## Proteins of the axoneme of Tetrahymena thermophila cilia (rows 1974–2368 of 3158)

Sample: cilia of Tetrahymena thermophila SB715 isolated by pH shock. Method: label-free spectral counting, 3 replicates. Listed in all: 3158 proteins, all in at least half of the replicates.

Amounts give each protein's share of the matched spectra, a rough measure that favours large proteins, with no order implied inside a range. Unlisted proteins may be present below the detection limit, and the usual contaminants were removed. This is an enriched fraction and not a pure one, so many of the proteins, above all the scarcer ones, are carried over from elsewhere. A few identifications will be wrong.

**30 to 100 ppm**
gene or accession	protein id	protein
AARSD1	AARSD1	
ARPC4	ARPC4	
ARPC5	ARPC5	
ATG3	ATG3	
C16orf62	C16orf62	
CCDC93	CCDC93	
CFAP36-1	CFAP36-1	
COPE	COPE	
CPD2	CPD2	
CTH79	CTH79	
CYC23	CYC23	
DJR1	DJR1	
DRH11	DRH11	
DRH22	DRH22	
DRH34	DRH34	
DRH36	DRH36	
DSK2	DSK2	
EIF1	EIF1	
EMG1	EMG1	
ERI2	ERI2	
FLP7	FLP7	
FTT1	FTT1	
GRT2	GRT2	
GTU1	GTU1	
HSP90	HSP90	
IGR1	IGR1	
KIN5	KIN5	
KIP3�	KIP3�	
MCM2	MCM2	
MLH1	MLH1	
MRNC02	MRNC02	
MRNC50	MRNC50	
MRPL20	MRPL20	
MRPS15	MRPS15	
MRPS17	MRPS17	
NRK2	NRK2	
NRK21	NRK21	
PFDN2-1	PFDN2-1	
Phosducin	Phosducin	
PPI22	PPI22	
PPI7	PPI7	
PRP19	PRP19	
PSMA6	PSMA6	
PSMD9	PSMD9	
PUS1	PUS1	
PWP1	PWP1	
RAB11B	RAB11B	
RAB1B	RAB1B	
RAB28	RAB28	
RAB5A	RAB5A	
RAB62	RAB62	
RAB6C	RAB6C	
RABX32	RABX32	
RAD23	RAD23	
RebL1	RebL1	
RPA2	RPA2	
RPB3	RPB3	
RPL39	RPL39	
RPN10	RPN10	
RPS29	RPS29	
RRM25	RRM25	
RRM36	RRM36	
RRM48	RRM48	
RRM56	RRM56	
RSL24D1	RSL24D1	
SHQ1	SHQ1	
SIT1	SIT1	
SMC2	SMC2	
SMC4	SMC4	
SOR4	SOR4	
SPT5	SPT5	
SSA4	SSA4	
SSS1	SSS1	
TCT1A	TCT1A	
TOP1	TOP1	
TRM8	TRM8	
TRM9	TRM9	
TTHERM_000035658	W7X687	Transmembrane protein
TTHERM_000077749	W7XI99	Vacuolar protein sorting-associated protein vesicle-mediated transport
TTHERM_000152219	W7XG43	Uncharacterized protein
TTHERM_000161279	W7XJU6	EF-hand domain-containing protein
TTHERM_00016520	Q22RD6	Uncharacterized protein
TTHERM_000181089	W7XGQ1	Insulin-degrading enzyme proteolysis
TTHERM_000202969	W7XKM3	Kinase domain protein, putative
TTHERM_00024240	Q22R57	Hsp90 ATPase activator, amine-terminal protein
TTHERM_00028700	Q22N04	Serine carboxypeptidase S28 family protein
TTHERM_00030290	Q22MU4	Ankyrin domain protein
TTHERM_000334620	W7X9J6	Uncharacterized protein
TTHERM_00035440	Q22MH6	ABC transporter family protein
TTHERM_00041460	Q22LX1	Inosine triphosphate pyrophosphatase
TTHERM_000444539	W7X7I2	Protein phosphatase methylesterase-1 (EC 3.1.1.89) protein demethylation
TTHERM_00046550	Q23DN6	Uncharacterized protein
TTHERM_00046720	Q23DL9	TBC domain protein
TTHERM_00048950	Q23D95	Uncharacterized protein
TTHERM_00049060	Q23D85	Tetratricopeptide repeat protein
TTHERM_00049110	Q23D80	Uncharacterized protein
TTHERM_00051770	Q23D12	Synaptobrevin vesicle-mediated transport
TTHERM_00051780	Q23D11	Plant dual-specificity MAP kinase kinase family domain protein
TTHERM_00052130	Q23CX7	Enoyl-CoA hydratase/delta3,5-delta2,4-dienoyl-CoA isomerase
TTHERM_00052560	Q23CT4	Uncharacterized protein
TTHERM_000530399	W7XEU3	Cystatin domain protein
TTHERM_00053780	I7M6U2	RNA recognition motif protein
TTHERM_00058550	I7LTV1	Molecular chaperone DnaK
TTHERM_00058630	I7M0D2	Uncharacterized protein
TTHERM_00058640	I7MDD0	PA domain protein
TTHERM_00059190	I7MHC8	EF hand protein
TTHERM_00066810	I7LTX5	Uncharacterized protein
TTHERM_000688599	W7XEA1	Small nuclear ribonucleoprotein Sm D3 (Sm-D3) (snRNP core protein D3) spliceosomal snRNP assembly
TTHERM_00069270	I7M6Z0	KRR1 small subunit processome component (KRR-R motif-containing protein 1) rRNA processing
TTHERM_000693287	W7X6Z6	ABC transporter family protein
TTHERM_00074310	Q23GD5	Serine/Threonine kinase domain protein
TTHERM_000765349	W7XFM3	Tetratricopeptide repeat protein
TTHERM_00077140	Q23G50	Uncharacterized protein
TTHERM_00077380	Q23G26	Uncharacterized protein
TTHERM_00079610	Q23FQ4	Papain family cysteine protease
TTHERM_000797949	W7XGP4	Phospholipid-transporting ATPase (EC 7.6.2.1) phospholipid transport
TTHERM_000835349	W7X852	Ubiquitin family protein
TTHERM_00085560	Q236P2	Phosphorylase family protein L-methionine salvage from methylthioadenosine
TTHERM_00086890	Q236K8	Transmembrane protein, putative
TTHERM_000931898	W7XFS0	Signal peptide-binding domain protein (Fragment) SRP-dependent cotranslational protein targeting to membrane
TTHERM_000939159	W7X4J9	Uncharacterized protein
TTHERM_000954319	W7X974	Tetratricopeptide repeat protein
TTHERM_000979869	W7X4E3	Calpain family cysteine protease
TTHERM_000999150	Q225Q9	PLD-like domain protein
TTHERM_001005019	W7X8Y2	Cyclic nucleotide-binding domain protein
TTHERM_001006569	W7X802	WD domain, G-beta repeat protein
TTHERM_00101180	Q234T1	Glutathione S-transferase, carboxy-terminal domain protein" "positive regulation of DNA damage response, signal transduction by p53 class mediator
TTHERM_001035531	W7WZI2	Thioesterase family protein
TTHERM_00105410	Q234F7	Uncharacterized protein
TTHERM_00105560	Q234E2	Inorganic diphosphatase (EC 3.6.1.1) phosphate-containing compound metabolic process
TTHERM_00107210	Q233Y5	Pyrroline-5-carboxylate reductase (EC 1.5.1.2) L-proline biosynthetic process
TTHERM_001093489	W7WXG3	DNA-directed RNA polymerase II 13.3 kDa proteinRPB11
TTHERM_00112400	Q22ZD1	Oxygen-in-dependent coproporphyrinogen III family protein, putative
TTHERM_001228989	W7XI20	Aspartyl/asparaginyl beta-hydroxylase family protein peptidyl-aspartic acid hydroxylation
TTHERM_00125130	I7M1A4	Uncharacterized protein
TTHERM_00129510	I7M1E5	DUF4246 domain-containing protein
TTHERM_00130010	I7MJE0	Uncharacterized protein
TTHERM_00134880	I7LVN7	Tubulin_3 domain-containing protein
TTHERM_00136080	I7MF73	3-beta hydroxysteroid dehydrogenase/isomerase family protein
TTHERM_00136389	A4VDG1	Ankyrin domain protein
TTHERM_00138150	I7MFA4	Acyl-CoA dehydrogenase
TTHERM_00142370	I7M0S1	ODAD1 central coiled coil region domain-containing protein
TTHERM_00145500	I7M0U2	Hereditary spastic paraplegia protein strumpellin protein
TTHERM_00145510	I7MDU0	Casein kinase I (EC 2.7.11.1)
TTHERM_00145750	I7M7C5	WD domain, G-beta repeat protein
TTHERM_00148790	I7MGA0	Nephronophthisis protein, putative" negative regulation of canonical Wnt signaling pathway
TTHERM_00148940	I7M2T8	Uncharacterized protein
TTHERM_00151450	I7M2W6	Uncharacterized protein
TTHERM_00155330	Q22WK1	PX-SNX-like domain protein
TTHERM_00155580	Q22WH8	Adaptin amine-terminal region family protein intracellular protein transport
TTHERM_00160720	Q22W60	AAA family ATPase protein targeting to peroxisome
TTHERM_001663099	W7X8C8	Kinase domain protein
TTHERM_00180930	Q22TC3	Fibronectin-binding protein A, amine-terminal protein
TTHERM_00190870	I7M1I7	SAS-6_N domain-containing protein
TTHERM_00191680	I7M1K2	Kinase domain protein
TTHERM_00193700	Q23KG5	cGMP-dependent protein kinase (EC 2.7.11.12)
TTHERM_00193790	Q23KF6	WD domain, G-beta repeat protein
TTHERM_00194400	Q23K95	Uncharacterized protein
TTHERM_00194740	Q23K61	HECT domain and RCC1-like domain protein
TTHERM_00195840	Q23K50	Uncharacterized protein
TTHERM_00197710	Q22NS8	Uncharacterized protein
TTHERM_00202890	Q22NF6	EF hand protein
TTHERM_00214740	Q22N60	3-hydroxyisobutyryl-CoA hydrolase, mitochondrial (EC 3.1.2.4) (3-hydroxyisobutyryl-coenzyme A hydrolase)" branched-chain amino acid catabolic process
TTHERM_00214810	Q22N53	Kinase domain protein
TTHERM_00218620	I7MKT7	Notchless protein, putative
TTHERM_00218750	I7MFL3	E3 ubiquitin-protein ligase UBR4
TTHERM_00218930	I7MFL6	Transmembrane protein, putative
TTHERM_00220660	I7MKV6	Uncharacterized protein
TTHERM_00221019	A4VDB2	Aurora kinase (EC 2.7.11.1)
TTHERM_00225880	Q23BZ4	Transmembrane protein, putative
TTHERM_00238990	I7M3Z1	Ibr domain protein
TTHERM_00242040	I7MAI9	Class I glutamine amidotransferase domain protein glutamine metabolic process
TTHERM_00242230	I7MIS3	EF hand protein
TTHERM_00255660	Q23QL3	Transmembrane protein, putative
TTHERM_00259350	Q22UE7	Monothiol glutaredoxin-S11 protein
TTHERM_00262990	Q22U84	Transmembrane protein
TTHERM_00263380	Q22U45	Cytosol aminopeptidase
TTHERM_00264950	Q22TY7	Gtr1/RagA G motif protein
TTHERM_00268210	I7ME87	Uncharacterized protein
TTHERM_00283030	I7LVD4	Kinesin-like protein microtubule-based movement
TTHERM_00283300	I7MEW7	F-box protein
TTHERM_00294610	I7MIB5	DegT/DnrJ/EryC1/StrS aminotransferase family protein
TTHERM_00298320	I7MAA6	UvrD-like helicase ATP-binding domain-containing protein
TTHERM_00300630	I7MM83	Aldo/keto reductase family oxidoreductase potassium ion transport
TTHERM_00301900	I7LXC6	Kinesin motor catalytic domain protein microtubule-based movement
TTHERM_00310890	I7LW61	Rab-GTPase-TBC domain protein
TTHERM_00312000	Q22KS9	Membrane protease stomatin prohibitin family protein
TTHERM_00312690	Q22KL2	Sel1 domain protein
TTHERM_00316160	I7MG40	Ribosomal protein L27
TTHERM_00321600	Q237M6	Glycosyl hydrolase family 35 protein carbohydrate metabolic process
TTHERM_00327100	I7MAV6	Serine/Threonine kinase domain protein
TTHERM_00329700	I7M4D8	Periplasmic copper-binding protein NosD
TTHERM_00329900	I7MAX1	Cell surface immobilization antigen SerH6, putative
TTHERM_00333230	I7M863	SPFH domain/band 7 family protein
TTHERM_00334380	I7M866	Uncharacterized protein
TTHERM_00335630	I7MEP0	NADH-ubiquinone oxidoreductase 24 kDa subunit
TTHERM_00335890	I7LV67	SNARE domain protein intracellular protein transport
TTHERM_00338030	I7LV69	Eukaryotic translation initiation factor 2A
TTHERM_00338410	I7MK01	Uncharacterized protein
TTHERM_00339800	I7MK15	Cyclic nucleotide-binding domain protein
TTHERM_00340060	I7MER5	M20/M25/M40 family peptidase
TTHERM_00346410	I7MKD9	Nucleoside diphosphate kinase (EC 2.7.4.6) CTP biosynthetic process
TTHERM_00346450	I7MF05	Transmembrane protein
TTHERM_00347930	I7M9S1	rRNA-processing protein EFG1 (rRNA-processing protein efg1) rRNA processing
TTHERM_00347970	I7MLM5	Kelch motif protein
TTHERM_00348450	I7M3A2	Uncharacterized protein
TTHERM_00354740	Q22Y97	Tetratricopeptide repeat protein
TTHERM_00354820	Q22Y89	VHS/GAT domain protein, putative" intracellular protein transport
TTHERM_00355820	Q22XY9	Uncharacterized protein
TTHERM_00357020	Q22XW9	MYND-type domain-containing protein
TTHERM_00357080	Q22XW3	Superoxide dismutase (EC 1.15.1.1)
TTHERM_00371030	I7M733	GHMP kinase ATP-binding protein, putative
TTHERM_00371260	I7MDK7	Uncharacterized protein
TTHERM_00372410	I7LU32	Zinc-binding dehydrogenase family oxidoreductase
TTHERM_00384950	Q23RJ7	C2H2 type zinc-finger protein
TTHERM_00387020	Q23RI8	Phosphodiesterase (EC 3.1.4.-) signal transduction
TTHERM_00387030	Q23RI7	Calpain family cysteine protease
TTHERM_00392910	Q233F8	Uncharacterized protein
TTHERM_00394420	Q233B1	EF-hand domain-containing protein
TTHERM_00399430	I7M103	DnaK protein
TTHERM_00406670	I7M7K4	Peptidase family S49 protein
TTHERM_00408840	I7M917	OsmC family protein
TTHERM_00408870	I7LW08	Selenocysteine-specific elongation factor
TTHERM_00411500	I7MFU2	Uncharacterized protein
TTHERM_00411920	I7M937	SET domain protein
TTHERM_00415730	Q22P20	Ser/thr phosphatase family protein
TTHERM_00418280	Q22NW7	ATP-dependent metalloprotease FtsH
TTHERM_00418350	Q22NW0	N-acetyltransferase B complex (NatB) non catalytic subunit poly(A)+ mRNA export from nucleus
TTHERM_00420070	I7MD69	Casein kinase I (EC 2.7.11.1)
TTHERM_00420960	I7M6R5	Uncharacterized protein
TTHERM_00426280	Q23AD1	TBC1 domain family member 31 (WD repeat-containing protein 67)
TTHERM_00427420	Q23AB6	Uncharacterized protein
TTHERM_00433850	Q230X4	3-hydroxyisobutyryl-CoA hydrolase, mitochondrial (EC 3.1.2.4) (3-hydroxyisobutyryl-coenzyme A hydrolase)" branched-chain amino acid catabolic process
TTHERM_00442160	I7MGU3	Kinesin motor catalytic domain protein microtubule-based movement
TTHERM_00442200	I7MD44	Transmembrane protein
TTHERM_00442650	I7M6N1	Serine/Threonine kinase domain protein
TTHERM_00442840	I7MGW7	Uncharacterized protein
TTHERM_00443109	A4VEZ3	WD_REPEATS_REGION domain-containing protein
TTHERM_00444650	I7MLU4	Serine/Threonine kinase domain protein
TTHERM_00448670	Q239E8	Uncharacterized protein
TTHERM_00448750	Q239E0	Uncharacterized protein
TTHERM_00449180	Q238Z7	Transmembrane protein, putative
TTHERM_00449460	Q238X4	Calcium-binding-like protein
TTHERM_00454070	Q238Q9	DNA polymerase delta C4-type zinc-finger protein
TTHERM_00455550	I7M3Q8	Uncharacterized protein
TTHERM_00459290	I7MM54	Uncharacterized protein
TTHERM_00470550	I7MD09	Vacuolar protein sorting-associated protein 51 homolog "endocytic recycling
TTHERM_00470660	I7MD11	Uncharacterized protein
TTHERM_00471120	I7MGM8	Serine/Threonine kinase domain protein
TTHERM_00471770	I7MGQ5	Uncharacterized protein
TTHERM_00471950	I7M6L2	Uncharacterized protein
TTHERM_00471960	I7M036	ATPase ASNA1 homolog (EC 3.6.-.-) (Arsenical pump-driving ATPase homolog) (Arsenite-stimulated ATPase) protein insertion into ER membrane
TTHERM_00473080	I7M3K7	Uncharacterized protein
TTHERM_00474930	I7M3M2	Myosin-like coiled-coil protein
TTHERM_00475319	A4VCZ9	Deoxyribonuclease TATDN1-like protein
TTHERM_00475329	A4VD00	Serine/threonine protein phosphatase 4 regulatory subunit, putative
TTHERM_00476740	I7M844	Uncharacterized protein
TTHERM_00476990	I7M849	ABC transporter family protein
TTHERM_00492710	I7MHF0	Uncharacterized protein
TTHERM_00494240	I7M9X0	Uncharacterized protein
TTHERM_00494870	I7M3F1	Beta-hexosaminidase (EC 3.2.1.52) carbohydrate metabolic process
TTHERM_00497630	I7LY51	GYF domain protein
TTHERM_00497760	I7M4N3	SPFH domain/band 7 family protein
TTHERM_00502170	I7M327	PH-GRAM-WBP2 domain protein, putative
TTHERM_00502310	I7M9L0	Uncharacterized protein
TTHERM_00516300	I7ME58	Kinase domain protein
TTHERM_00525120	I7MN26	EF-hand domain-containing protein
TTHERM_00526760	I7M4Q4	Serine/Threonine kinase domain protein
TTHERM_00526980	I7MB86	Serine/Threonine kinase domain protein
TTHERM_00529900	I7MGC9	Uncharacterized protein
TTHERM_00530380	I7LZX3	Chromosome condensation regulator RCC1 repeat protein
TTHERM_00530540	I7M6F2	Peroxin-7 protein import into peroxisome matrix
TTHERM_00530600	I7LZX7	Plant dual-specificity MAP kinase kinase family domain protein
TTHERM_00531840	Q248I1	Uncharacterized protein
TTHERM_00532100	Q248F7	Transmembrane protein, putative
TTHERM_00534100	Q247V8	Peptidase family S49 protein
TTHERM_00535190	I7MHQ1	Serine/Threonine kinase domain protein
TTHERM_00535530	I7MA16	Uncharacterized protein
TTHERM_00535670	I7MLX2	Uncharacterized protein
TTHERM_00535700	I7MHS8	FHA domain protein
TTHERM_00535820	I7MLX5	Amine-terminal acetyltransferase
TTHERM_00538810	I7MDI3	E2 ubiquitin-conjugating enzyme (EC 2.3.2.23)
TTHERM_00538860	I7MDI4	MIR domain protein
TTHERM_00548300	I7LTS8	Uncharacterized protein
TTHERM_00549650	I7MDB2	Sm protein
TTHERM_00554320	Q22UJ3	Tyrosine/nicotianamine aminotransferase biosynthetic process
TTHERM_00558550	I7LWM6	39S ribosomal protein L46, mitochondrial
TTHERM_00564240	I7LWG9	Tyrosine phosphatase
TTHERM_00566680	I7MLD8	14-3-3 family protein 14-3-3 beta/zeta
TTHERM_00577360	Q22UW7	PA26 p53-induced protein (Sestrin) protein regulation of response to reactive oxygen species
TTHERM_00578830	I7MLL3	Tryparedoxin protein, putative
TTHERM_00578890	I7MLL4	Ubiquitin-like domain-containing protein
TTHERM_00579320	I7MH83	Glycogen synthase kinase-3
TTHERM_00585290	I7MGA5	Ribosomal protein L1
TTHERM_00586740	I7LVS6	Translation elongation factor Tu protein
TTHERM_00594220	Q232H5	Ribosome biogenesis regulatory protein ribosome biogenesis
TTHERM_00600700	I7MCT1	Importin N-terminal domain-containing protein intracellular protein transport
TTHERM_00601860	Q22YL0	Uncharacterized protein
TTHERM_00616400	I7MII4	Uncharacterized protein
TTHERM_00616650	I7MIJ4	Phospholipase carboxylesterase family protein
TTHERM_00621550	Q23MA4	Tetratricopeptide repeat protein
TTHERM_00624670	Q240R6	TPR_REGION domain-containing protein
TTHERM_00628410	Q23RV7	WD domain, G-beta repeat protein
TTHERM_00633610	Q22WZ2	Uncharacterized protein
TTHERM_00636900	Q22HL3	Porphobilinogen synthase (EC 4.2.1.24) protoporphyrinogen IX biosynthetic process
TTHERM_00637500	Q22HF3	Armadillo-type fold
TTHERM_00637780	Q22HC5	Transmembrane protein, putative
TTHERM_00649180	I7LT79	Splicing factor subunit 3, putative
TTHERM_00653840	Q23AZ3	Phosphodiesterase (EC 3.1.4.-) signal transduction
TTHERM_00657240	I7MA61	Amine-terminal domain guanylate-binding protein
TTHERM_00657510	I7MA66	Phage head-tail family protein, putative
TTHERM_00661480	I7M2C9	Uncharacterized protein
TTHERM_00661699	A4VDD6	Ubiquitinyl hydrolase 1 (EC 3.4.19.12) protein deubiquitination
TTHERM_00666360	Q23TE6	TAP42 protein regulation of signal transduction
TTHERM_00666610	Q23TC1	Elongation factor Tu protein
TTHERM_00670770	I7MMP6	p21-carboxy-terminal region-binding protein
TTHERM_00673410	Q23E21	IQ calmodulin-binding motif protein
TTHERM_00678470	I7MMZ6	AAA_lid_8 domain-containing protein
TTHERM_00683300	I7LY08	Gtr1/RagA G motif protein
TTHERM_00684730	I7MMI6	Mannose-6-phosphate isomerase (EC 5.3.1.8) carbohydrate metabolic process
TTHERM_00703660	Q22GF7	Uncharacterized protein
TTHERM_00706270	I7M0Q0	DUF383 domain-containing protein
TTHERM_00709740	I7MDQ6	Uncharacterized protein
TTHERM_00716020	I7MCM4	Uridine/cytidine kinase (EC 2.7.1.48) UMP salvage
TTHERM_00725920	Q24GJ8	GAF domain protein
TTHERM_00726110	Q24GH9	Protein kinase
TTHERM_00727500	I7M9N8	Cytoplasmic tRNA 2-thiolation protein 2 protein urmylation
TTHERM_00732650	Q245E6	Uncharacterized protein
TTHERM_00756350	I7M627	Uncharacterized protein
TTHERM_00760600	I7LZI8	Proline iminopeptidase (PIP) (EC 3.4.11.5) (Prolyl aminopeptidase)
TTHERM_00760790	I7LT09	NlpC/P60 family protein
TTHERM_00773540	I7M600	Uncharacterized protein
TTHERM_00773680	I7MFH8	Uncharacterized protein
TTHERM_00780630	I7M492	Uncharacterized protein
TTHERM_00785870	Q23ZH7	Uncharacterized protein
TTHERM_00787070	Q23ZF6	eIF-2B GDP-GTP exchange factor subunit alpha
TTHERM_00790940	Q24DP3	Kinesin-like protein microtubule-based movement
TTHERM_00802430	Q235F8	Oxidoreductase (Short-chain dehydrogenase family)
TTHERM_00805850	Q233U0	Uncharacterized protein
TTHERM_00822160	Q22EZ7	Delta-1-pyrroline-5-carboxylate dehydrogenase
TTHERM_00823410	I7MCF2	Serine/threonine-protein phosphatase
TTHERM_00823660	I7LSX6	Transmembrane protein, putative
TTHERM_00824070	I7M5Z1	Uncharacterized protein
TTHERM_00825080	I7LZE1	Glycylpeptide N-tetradecanoyltransferase (EC 2.3.1.97) N-terminal protein myristoylation
TTHERM_00825700	I7MFB6	Alpha/beta fold hydrolase
TTHERM_00827060	Q22EG3	Uncharacterized protein
TTHERM_00836650	I7LXN6	50S ribosome-binding GTPase
TTHERM_00840180	I7MAQ4	Uncharacterized protein
TTHERM_00847000	Q22UT0	Ubiquitin carboxyl-terminal hydrolase (EC 3.4.19.12) protein deubiquitination
TTHERM_00850590	Q23R24	Uncharacterized protein
TTHERM_00857920	Q23YW6	LITAF-like zinc ribbon domain protein
TTHERM_00865100	Q24FF3	von willebrand factor type A domain protein
TTHERM_00865400	Q24FC3	HAD-family sub IIA hydrolase, TIGR01456, CECR5 containing protein
TTHERM_00920770	Q24IJ6	Tetratricopeptide repeat protein
TTHERM_00925890	Q22DX0	Squalene/phytoene synthase
TTHERM_00926990	Q22DW0	Endoribonuclease L-PSP protein
TTHERM_00927000	Q22DV9	SCAMP family protein protein transport
TTHERM_00931900	I7MLB2	Phosphoinositide 5-phosphatase (EC 3.1.3.36) phosphatidylinositol dephosphorylation
TTHERM_00931950	I7MLB3	Translation initiation factor 2B subunit, eIF-2B alpha/beta/delta family protein
TTHERM_00933200	I7MLB8	Uncharacterized protein
TTHERM_00954320	Q23MN2	Zinc finger, C3HC4 type (RING finger) protein" rescue of stalled ribosome
TTHERM_00989500	Q240J9	Uncharacterized protein
TTHERM_00997500	Q23R11	MIR domain protein
TTHERM_01001430	Q24HI1	Serine/Threonine kinase domain protein
TTHERM_01002890	Q22D29	Mov34/MPN/PAD-1 family protein
TTHERM_01005160	Q22XT0	Protein disulfide isomerase family A protein
TTHERM_01013220	Q22L31	Tetratricopeptide repeat protein
TTHERM_01013330	Q22L20	S-phase kinase-associated protein 1A ubiquitin-dependent protein catabolic process
TTHERM_01015860	Q22CV5	Uncharacterized protein
TTHERM_01020880	Q24BY2	Arsenite-resistance protein mRNA processing
TTHERM_01028770	Q23EG3	Nucleolar GTP-binding protein 2
TTHERM_01031040	Q235L5	Importin-beta amine-terminal domain protein intracellular protein transport
TTHERM_01048080	Q24BX9	Patatin-like phospholipase family protein lipid metabolic process
TTHERM_01048130	Q24BX5	Ankyrin repeat protein
TTHERM_01054340	Q22CB7	Regulator of chromosome condensation (RCC1) protein
TTHERM_01055410	Q24HP6	Serine/Threonine kinase domain protein
TTHERM_01068290	Q22C84	Neutral sphingomyelinase (N-SMase) activation associated factor
TTHERM_01085570	Q22BR3	Small guanosine triphosphatase family Ras-related in brain (Rab) family protein
TTHERM_01091280	Q24BQ4	Vacuolar sorting receptor
TTHERM_01093690	Q22BM6	Uncharacterized protein
TTHERM_01113060	Q24D46	B-box zinc finger protein
TTHERM_01144910	Q24DN0	Transmembrane protein, putative
TTHERM_01256490	Q239L8	Papain family cysteine protease
TTHERM_01289080	Q22A33	Small nuclear ribonucleoprotein Sm D1 (snRNP core protein D1) spliceosomal snRNP assembly
TTHERM_01289150	Q22A26	Elongation factor Tu GTP-binding domain protein
TTHERM_01344720	Q24FR8	Ankyrin domain protein
TTHERM_01345780	Q229R8	Serine/Threonine kinase domain protein
TTHERM_01351030	Q23UK4	WD domain, G-beta repeat protein
TTN2	TTN2	
UBA4	UBA4	
UFD1	UFD1	
UFM1	UFM1	
UTP13	UTP13	
VDAC4	VDAC4	
WDR34	WDR34	